Title: glutathione S-transferase alpha 4 (GSTA4) in Sus scrofa

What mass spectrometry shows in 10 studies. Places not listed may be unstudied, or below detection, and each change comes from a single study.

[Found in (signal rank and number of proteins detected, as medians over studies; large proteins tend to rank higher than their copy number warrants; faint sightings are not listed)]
* cerebral cortex; #970 of 4600 (1 study)
* liver; #1000 of 3700 (2 studies, 900 to 1200)
* caudate nucleus; #1400 of 5100 (1 study)
* granulosa cells; #1300 of 3700 (2 studies, 1000 to 1700)
* left atrium; #2000 of 5200 (1 study)
* right atrium; #2100 of 5200 (1 study)
* longissimus dorsi muscle; #2200 of 5100 (1 study)
* endometrium; #2900 of 5100 (1 study)
* pituitary gland; #3400 of 6400 (1 study)
* anterior pituitary cells; #3600 of 6400 (1 study)

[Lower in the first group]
* longissimus dorsi muscle of large-body Lijiang pigs | 6 months vs 0 months old, large-body Lijiang pigs | quantified only in large 0 mo (n=3)
* longissimus dorsi muscle of small-body Lijiang pigs | 6 months vs 0 months old, small-body Lijiang pigs | quantified only in small 0 mo (n=3)

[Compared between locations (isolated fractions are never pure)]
* heart tissue biopsies of pigs | right atrium vs right ventricle | 10× higher (n=3)